Ciz1, CDKN1A interacting zinc finger protein 1 in Rattus norvegicus [A0A8I5ZW18]

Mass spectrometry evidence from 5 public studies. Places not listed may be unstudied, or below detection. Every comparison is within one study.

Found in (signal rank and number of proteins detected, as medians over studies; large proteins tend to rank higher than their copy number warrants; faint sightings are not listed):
• bone marrow mesenchymal stromal cells  no. 2700 of 7300 (1 study)
• R28 cells  no. 2600 of 4200 (1 study)
• INS-1 cells  no. 2900 of 5000 (1 study)
• primitive heart tube  no. 4800 of 7100 (1 study)
• heart primordium  no. 4900 of 7200 (1 study)

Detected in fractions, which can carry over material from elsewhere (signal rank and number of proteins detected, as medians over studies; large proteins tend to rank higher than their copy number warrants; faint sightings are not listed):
• INS-1E cells, nucleus  no. 2800 of 9300 (1 study)

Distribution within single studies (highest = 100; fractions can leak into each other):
• fractions of INS-1E cells: nucleus 100, whole 11, membranes 9, cytoplasm 3

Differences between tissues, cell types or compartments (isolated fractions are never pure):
• nucleus vs total lysate, in Rattus norvegicus INS-1E cells: 9× higher (n=3)